Felis catus Importin N-terminal domain-containing protein (IPO7)

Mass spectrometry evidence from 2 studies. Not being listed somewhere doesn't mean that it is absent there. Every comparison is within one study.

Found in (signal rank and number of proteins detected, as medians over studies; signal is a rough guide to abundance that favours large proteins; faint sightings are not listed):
* renal cortex  no. 1100 of 2600 (1 study)
* renal medulla  no. 1300 of 2400 (1 study)
* oocytes  no. 1900 of 3200 (1 study)